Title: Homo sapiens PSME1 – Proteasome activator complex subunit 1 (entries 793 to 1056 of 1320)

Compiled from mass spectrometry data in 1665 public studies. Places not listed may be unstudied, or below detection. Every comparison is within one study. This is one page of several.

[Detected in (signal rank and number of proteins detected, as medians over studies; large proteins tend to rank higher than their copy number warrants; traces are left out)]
- iPSC-derived midbrain progenitor cells: no. 1400 of 6700 (1 study)
- HFE145 cells: no. 840 of 2400 (1 study)
- induced hepatocytes: no. 1300 of 5900 (1 study)
- chorionic villi: no. 490 of 770 (1 study)
- MKN cells: no. 830 of 2200 (1 study)
- naive pluripotent stem cells: no. 1200 of 4300 (1 study)
- BE(2)-C cells: no. 1300 of 5400 (2 studies, 1000 to 1600)
- proximal tubular epithelial cells: no. 1400 of 6400 (1 study)
- high-grade glioma: no. 1000 of 3500 (2 studies, 1000 to 1100)
- trophectoderm-like cells: no. 1700 of 8600 (1 study)
- frontal cortex: no. 1100 of 3500 (6 studies, 740 to 1900)
- diffuse intrinsic pontine glioma cells: no. 920 of 2600 (1 study)
- ventricular zone: no. 910 of 2600 (1 study)
- white matter: no. 1300 of 5200 (2 studies, 1100 to 1500)
- germinal vesicle oocytes: no. 1400 of 6000 (1 study)
- SK-N-BE(2) cells (Homo sapiens with Human alphaherpesvirus 3): no. 1400 of 5600 (1 study)
- uterosacral ligament: no. 540 of 870 (1 study)
- urothelial cells (Homo sapiens with BK polyomavirus): no. 1600 of 7500 (1 study)
- UPMD2 cells: no. 1000 of 3200 (1 study)
- follicular fluid: no. 580 of 980 (1 study)
- amniotic fluid cells: no. 780 of 1800 (3 studies, 650 to 930)
- H1688 cells: no. 870 of 2200 (1 study)
- myoblasts (Homo sapiens with Zika virus): no. 1100 of 3300 (1 study)
- hippocampus: no. 1200 of 4200 (3 studies, 650 to 2000)
- HBLAK cells: no. 930 of 2400 (1 study)
- myocardium: no. 1000 of 2800 (1 study)
- hematopoietic stem cells: no. 1100 of 3500 (1 study)
- Expi293F cells: no. 1100 of 3400 (1 study)
- urine: no. 900 of 2200 (5 studies, 640 to 1200)
- HSC-6 cells: no. 1100 of 3200 (1 study)
- urothelial cells: no. 1700 of 7500 (1 study)
- cerebral cortex: no. 1400 of 5500 (4 studies, 1100 to 1800)
- dorsolateral prefrontal cortex: no. 1000 of 2800 (1 study)
- NUGC-4 cells: no. 940 of 2300 (1 study)
- adipocytes: no. 1200 of 3700 (2 studies, 1100 to 1300)
- infected red blood cells (Plasmodium falciparum with Homo sapiens): no. 860 of 1900 (1 study)
- WI-38 cells: no. 1000 of 2500 (1 study)
- brain: no. 1400 of 4900 (4 studies, 880 to 1900)
- NCI-H1650 cells: no. 1200 of 3300 (1 study)
- TIG-3 cells: no. 1600 of 6700 (1 study)
- HCC38 cells: no. 630 of 960 (1 study)
- SiHa cells: no. 770 of 1400 (1 study)
- premotor cortex: no. 1200 of 3700 (1 study)
- 2-cell embryo: no. 1600 of 6100 (1 study)
- cerebellar cortex: no. 790 of 1500 (1 study)
- maternal-fetal contact region: no. 710 of 1200 (1 study)
- midbrain organoids: no. 1400 of 4400 (2 studies, 1100 to 1600)
- embryoid bodies: no. 1700 of 7200 (1 study)
- WM-266-4 cells: no. 1000 of 2500 (1 study)
- VM-Cub-1 cells: no. 1000 of 2400 (1 study)
- adipose-derived stem cells: no. 1200 of 3100 (1 study)
- RC-K8 cells: no. 1900 of 7800 (1 study)
- N/TERT-1 keratinocytes: no. 1800 of 6900 (1 study)
- left atrial appendage: no. 1000 of 2200 (1 study)
- CuFi-5 cells: no. 1300 of 3700 (1 study)
- ECRF24 cells: no. 1300 of 3300 (1 study)
- 3D bone model: no. 1300 of 3300 (1 study)
- iPSC-derived neurons: no. 1900 of 6900 (5 studies, 760 to 4700)
- iPSC-derived skeletal muscle cells: no. 770 of 1200 (1 study)
- iPSC-derived cardioids: no. 1500 of 4600 (1 study)
- prefrontal cortex: no. 1600 of 5100 (2 studies, 850 to 2400)
- intervertebral disc: no. 850 of 1400 (1 study)
- brainstem organoids: no. 1300 of 3000 (1 study)
- outer annulus fibrosus: no. 910 of 1500 (1 study)
- neural stem cell spheroids: no. 1200 of 2600 (1 study)
- K029A cells: no. 2000 of 6600 (1 study)
- iPSC-derived endothelial cells: no. 2000 of 6700 (1 study)
- dental plaque (microbial community with Homo sapiens): no. 1200 of 2500 (1 study)
- cortical neurons: no. 1100 of 2200 (1 study)
- type 2 skeletal muscle fibers: no. 1100 of 1900 (1 study)
- OV231 cells: no. 2100 of 7200 (1 study)
- type 1 skeletal muscle fibers: no. 1100 of 1900 (1 study)
- imBMEP-A cells: no. 1600 of 3500 (1 study)
- HFF cells infected with parasites (Toxoplasma gondii with Homo sapiens): no. 1700 of 4000 (1 study)
- perirhinal cortex: no. 1800 of 4900 (1 study)
- LUHMES cells: no. 1800 of 4700 (2 studies, 1400 to 2200)
- hippocampal graft (Homo sapiens with Mus musculus): no. 2400 of 7600 (1 study)
- amygdala: no. 1100 of 1700 (1 study)
- frontal lobe: no. 1500 of 3000 (1 study)
- cerebellum: no. 1700 of 3500 (4 studies, 1600 to 2200)
- PEO1 cells: no. 2300 of 6300 (1 study)
- cultured adipocytes: no. 2300 of 6000 (1 study)
- SK-MEL-239 cells: no. 2000 of 4700 (1 study)
- middle temporal gyrus: no. 1700 of 3200 (1 study)
- CA1 region of hippocampus: no. 2200 of 5300 (1 study)
- D283 Med cells: no. 3100 of 9600 (1 study)
- dentate gyrus: no. 2200 of 4900 (1 study)
- substantia nigra: no. 2200 of 5000 (2 studies, 1800 to 2700)
- kidney tubules: no. 2200 of 5000 (1 study)
- NT2-D1 cells: no. 2200 of 4800 (1 study)
- temporal lobe: no. 2000 of 3800 (1 study)
- sensorimotor cortex: no. 1900 of 3200 (1 study)
- cortical plate: no. 1700 of 2600 (1 study)
- entorhinal cortex: no. 2400 of 4800 (1 study)
- occipital cortex: no. 2200 of 3800 (1 study)
- Purkinje cells: no. 2200 of 3400 (1 study)
- parietal cortex: no. 2400 of 3700 (1 study)
- temporal cortex: no. 2800 of 4800 (2 studies, 2600 to 3000)
- blastocyst: no. 3200 of 5800 (1 study)

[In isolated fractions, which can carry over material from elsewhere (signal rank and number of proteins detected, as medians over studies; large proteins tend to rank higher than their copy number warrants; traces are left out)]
- IMR-90 cells, soluble fraction: no. 120 of 7100 (1 study)
- lung, soluble fraction: no. 97 of 2300 (1 study)
- 3D bone model, culture medium: no. 100 of 2300 (1 study)
- red blood cells, membranes: no. 64 of 770 (2 studies, 43 to 84)
- appendix, lysosome-enriched fraction: no. 120 of 2100 (1 study)
- iPSC-derived astrocytes, culture medium: no. 150 of 3100 (1 study)
- blood, depleted of abundant proteins: no. 100 of 1100 (1 study)
- BEAS-2B cells, cytoplasm: no. 200 of 3800 (1 study)
- THP-1 cells, culture medium: no. 140 of 2000 (1 study)
- MEG-01 cells, secretome: no. 150 of 2300 (1 study)
- MDA-MB-231 cells, cytosol: no. 210 of 4200 (1 study)
- BLaER1 cells, chromatin: no. 250 of 4800 (1 study)
- SiHa cells, cytoplasm: no. 170 of 2200 (1 study)
- AGS cells, extracellular vesicles (Homo sapiens with Helicobacter pylori): no. 150 of 1600 (1 study)
- MIA PaCa-2 cells, soluble fraction: no. 170 of 2000 (1 study)
- MDA-MB-231 cells, culture medium: no. 190 of 2300 (4 studies, 100 to 630)
- myotubes, culture medium: no. 200 of 2500 (1 study)
- liver, S9 fraction: no. 120 of 850 (1 study)
- LS1034 cells, culture medium: no. 320 of 5700 (1 study)
- apoptotic bodies, extracellular vesicles: no. 200 of 2200 (1 study)
- WI-26 fibroblasts, culture medium: no. 190 of 2000 (1 study)
- 16HBE14o- cells, extracellular vesicles: no. 150 of 1200 (1 study)
- hemodialysis filter membrane eluate, eluate: no. 140 of 1000 (1 study)
- U937 cells, culture medium: no. 210 of 2100 (1 study)
- neutrophils, cytosol: no. 180 of 1500 (1 study)
- bronchial epithelial cells, mucus: no. 290 of 4000 (1 study)
- LoVo cells, culture medium: no. 210 of 2100 (1 study)
- lung cancer cell lines, culture medium: no. 300 of 4100 (1 study)
- brain microvascular endothelial cells, extracellular vesicles: no. 260 of 2900 (1 study)
- activated naive B cells, cytoplasm: no. 110 of 560 (1 study)
- red blood cells, membrane vesicles: no. 97 of 410 (1 study)
- foreskin fibroblasts, cytoplasm: no. 380 of 5900 (1 study)
- HT-29 cells, culture medium: no. 230 of 2200 (1 study)
- engineered vascular tissue, soluble extract: no. 450 of 8100 (1 study)
- HepG2 cells, culture medium: no. 170 of 1100 (1 study)
- HCC4018 cells, culture medium: no. 190 of 1500 (1 study)
- NCI-H358 cells in decellularized lung scaffold, extracellular matrix extract (Homo sapiens with Rattus norvegicus): no. 280 of 3000 (1 study)
- DiFi cells, supermeres: no. 170 of 1100 (2 studies, 130 to 200)
- nasal epithelial cells, mucus: no. 330 of 4000 (1 study)
- fibroblasts, cytosol: no. 420 of 6100 (1 study)
- HEK293 cells, culture medium: no. 270 of 2500 (1 study)
- pancreatic ductal adenocarcinoma cells, secretome: no. 300 of 3100 (1 study)
- THP-1 macrophages, lipid droplets: no. 220 of 1600 (1 study)
- circulating angiogenic cells, culture medium: no. 180 of 1100 (1 study)
- colorectal cancer cell lines, culture medium: no. 360 of 4100 (1 study)
- fibroblasts, cytosol (Homo sapiens with Murine respirovirus): no. 440 of 5900 (1 study)
- OE21 cells, culture medium: no. 200 of 1200 (1 study)
- DOK cells, migrasomes: no. 280 of 2300 (1 study)
- AGS cells, extracellular vesicles: no. 230 of 1400 (1 study)
- mesenchymal stromal cells, extracellular vesicles: no. 290 of 2200 (1 study)
- pancreatic cancer cell lines, culture medium: no. 340 of 2900 (2 studies, 330 to 340)
- trophectoderm stem cells, extracellular vesicles: no. 300 of 2300 (1 study)
- HaCaT cells, culture medium: no. 230 of 1300 (1 study)
- HCT116 cells, cytoplasm: no. 340 of 3000 (2 studies, 320 to 370)
- primary hepatocytes, culture medium: no. 190 of 870 (1 study)
- brain microvascular endothelial cells, culture medium: no. 260 of 1700 (1 study)
- Huh7 cells, culture medium: no. 240 of 1400 (1 study)
- AMO-1 cells, cell surface: no. 370 of 3400 (1 study)
- HCT116 cells, culture medium: no. 320 of 2400 (2 studies, 230 to 400)
- pancreatic cancer cells, culture medium: no. 240 of 1300 (1 study)
- HS-5 cells, culture medium: no. 280 of 1900 (1 study)
- bronchoalveolar lavage fluid, depleted of abundant proteins: no. 270 of 1700 (1 study)
- vascular smooth muscle cells, extracellular vesicles: no. 400 of 3900 (1 study)
- seminal plasma, extracellular vesicles: no. 310 of 2200 (1 study)
- blood serum, depleted of abundant proteins: no. 230 of 1200 (1 study)
- P493-6 cells, membranes: no. 350 of 2700 (1 study)
- iPSC-derived cardiomyocytes, culture medium: no. 260 of 1500 (1 study)
- BxPC-3 cells, culture medium: no. 340 of 2600 (1 study)
- THP-1 macrophages, culture medium: no. 220 of 1100 (2 studies, 190 to 260)
- hippocampus, lysis buffer extract: no. 450 of 4300 (1 study)
- MDA-MB-231 cells, sheddome supernatant: no. 310 of 2100 (1 study)
- KM12L4a cells, culture medium: no. 360 of 2700 (1 study)
- Caco-2 cells, culture medium: no. 320 of 2100 (2 studies, 240 to 400)
- retina, RIPA buffer extract: no. 470 of 4600 (1 study)
- regulatory T cells, extracellular vesicles: no. 200 of 840 (1 study)
- LoVo cells, extracellular vesicles: no. 310 of 2000 (1 study)
- stomach, ultrafiltrate below 10 kDa: no. 290 of 1700 (1 study)
- KG-1a cells, SMA-resistant membranes: no. 360 of 2700 (1 study)
- MCF7 cells, cytosol: no. 200 of 810 (1 study)
- pancreatic cancer stem cells, culture medium: no. 270 of 1400 (1 study)
- breast cancer cell lines, culture medium: no. 280 of 1500 (1 study)
- liver, microsomes: no. 450 of 3800 (1 study)
- CD4+ T cells, extracellular vesicles: no. 230 of 1000 (1 study)
- HNSCC cell lines, culture medium: no. 400 of 3000 (1 study)
- cancer-associated fibroblasts, culture medium: no. 470 of 4100 (1 study)
- dental pulp stem cells, culture medium: no. 360 of 2300 (1 study)
- C91/PL cells, virions (Homo sapiens with Human T-lymphotropic virus 1): no. 340 of 2100 (1 study)
- MCF7 cells, nucleus: no. 240 of 980 (1 study)
- HUVEC, culture medium: no. 420 of 3100 (1 study)
- plasma cells, cell surface: no. 460 of 3500 (1 study)
- MIA PaCa-2 cells, membranes: no. 370 of 2300 (1 study)
- Ewing sarcoma xenograft tumors, plasma membrane (Homo sapiens with Mus musculus): no. 340 of 1800 (1 study)
- LN-308 cells, culture medium: no. 260 of 1100 (1 study)
- MOLM-14 cells, extracellular vesicles: no. 430 of 2800 (1 study)
- glioblastoma cells, culture medium: no. 390 of 2300 (2 studies, 330 to 450)
- fibroblasts, culture medium: no. 340 of 1700 (1 study)
- adipocytes, culture medium: no. 330 of 1600 (1 study)
- urine, extracellular vesicles: no. 390 of 2200 (4 studies, 290 to 470)
- monocyte-derived macrophages, culture medium: no. 260 of 930 (1 study)
- MDS-L cells, nucleus: no. 410 of 2400 (1 study)
- iPSC-derived astrocytes, extracellular vesicles: no. 510 of 3600 (1 study)
- MIA PaCa-2 cells, culture medium: no. 430 of 2600 (2 studies, 330 to 520)
- HEK293 cells, cytosol: no. 400 of 2200 (2 studies, 260 to 540)
- RKO cells, culture medium: no. 400 of 2200 (1 study)
- HEK293 cells, soluble fraction: no. 560 of 4300 (1 study)
- PANC-1 cells, culture medium: no. 410 of 2200 (2 studies, 400 to 410)
- neuroblastoma tumoroids, culture medium: no. 300 of 1200 (1 study)
- H1975 cells, culture medium: no. 300 of 1200 (1 study)
- iPSC-derived astrocytes, extracellular vesicles (Homo sapiens with JC polyomavirus): no. 520 of 3600 (1 study)
- H522 cells, culture medium: no. 310 of 1300 (1 study)
- MM.1S cells, cell surface: no. 470 of 2900 (1 study)
- HT-29 cells, extracellular vesicles: no. 430 of 2300 (1 study)
- stem cells from human exfoliated deciduous teeth, culture medium: no. 420 of 2100 (1 study)
- MCF10A cells, extracellular vesicles: no. 420 of 2100 (1 study)
- RL95-2 cells, extracellular vesicles: no. 350 of 1400 (1 study)
- retina, lysis buffer extract: no. 620 of 4400 (1 study)
- platelets, secretome: no. 410 of 1900 (1 study)
- HCT116 cells, extracellular vesicles: no. 410 of 1800 (1 study)
- hippocampus, RIPA buffer extract: no. 630 of 4200 (1 study)
- HBEC34-KT cells, culture medium: no. 370 of 1400 (1 study)
- COLO 205 cells, culture medium: no. 470 of 2200 (1 study)
- MDA-MB-231 cells, extracellular vesicles: no. 450 of 2100 (2 studies, 400 to 500)
- ascites, extracellular vesicles: no. 410 of 1600 (2 studies, 400 to 420)
- liver, low-speed pellet: no. 610 of 3600 (1 study)
- H2228 cells, culture medium: no. 380 of 1300 (1 study)
- skin, cellular extract: no. 410 of 1500 (1 study)
- HIPEC cells, extracellular vesicles: no. 500 of 2200 (1 study)
- MCF-7 cells, extracellular vesicles: no. 490 of 2100 (3 studies, 410 to 660)
- SW480 cells, culture medium: no. 650 of 3700 (2 studies, 530 to 760)
- Jurkat cells, extracellular vesicles: no. 690 of 4100 (2 studies, 520 to 860)
- colorectal cancer organoids, culture medium: no. 650 of 3700 (1 study)
- K562 cells, NP-40-soluble fraction: no. 790 of 5400 (1 study)
- HPDE cells, culture medium: no. 480 of 2000 (1 study)
- SUIT-2 cells, culture medium: no. 480 of 1900 (1 study)
- umbilical vein endothelial cells, mitochondria: no. 600 of 2900 (1 study)
- HEK293F cells, cytoplasm: no. 840 of 5700 (1 study)
- HCT116 cells, membranes: no. 690 of 3800 (1 study)
- MDA-MB-468 cells, culture medium: no. 560 of 2400 (1 study)
- pancreatic cancer cell lines, cell surface: no. 680 of 3600 (1 study)
- pancreatic stellate cells, culture medium: no. 530 of 2100 (1 study)
- blood plasma, extracellular vesicles: no. 540 of 2200 (2 studies, 490 to 600)
- umbilical vein endothelial cells, mitochondria (Homo sapiens with Acinetobacter baumannii): no. 600 of 2600 (1 study)
- OMM2.5 cells, extracellular vesicles: no. 480 of 1600 (1 study)
- HCT116 cells, nucleus: no. 650 of 2900 (2 studies, 580 to 710)
- keratinocytes, culture medium: no. 490 of 1600 (1 study)
- C-33 A cells, cytoplasm: no. 590 of 2300 (1 study)
- 16HBE14o- cells, microvesicles (Homo sapiens with Mycobacteroides abscessus): no. 830 of 4500 (1 study)
- SU-DHL-5 cells, chromatin: no. 720 of 3400 (1 study)
- bone marrow mesenchymal stromal cells, culture medium: no. 560 of 1900 (1 study)
- MCF7 cells, membrane and organelle fraction: no. 540 of 1800 (1 study)
- liver, RIPA-soluble fraction: no. 610 of 2200 (1 study)
- amniotic fluid, extracellular vesicles: no. 830 of 4100 (2 studies, 620 to 1000)
- glomerulus, cellular fraction: no. 630 of 2300 (1 study)
- iPSC-derived cardiac fibroblast matrix, decellularized extracellular matrix: no. 1000 of 5700 (1 study)
- neuroblastoma xenograft, plasma membrane: no. 880 of 4300 (1 study)
- RPE1 cells, DNA-protein cross-links: no. 630 of 2200 (1 study)
- NCI-H358 tumoroids, extracellular matrix extract: no. 680 of 2500 (1 study)
- 16HBE14o- cells, microvesicles: no. 840 of 3800 (1 study)
- NBL-S cells, plasma membrane: no. 950 of 4800 (1 study)
- pancreatic cancer cell lines, nucleus: no. 730 of 2800 (1 study)
- blood plasma, depleted of abundant proteins: no. 770 of 3000 (3 studies, 570 to 880)
- U2OS cells, mitochondrial membranes: no. 860 of 3600 (1 study)
- KE-37 cells, centrosomes: no. 780 of 3000 (1 study)
- SH-SY5Y cells, mitochondria: no. 850 of 3000 (1 study)
- spinal cord, synaptoneurosomes: no. 1200 of 5500 (1 study)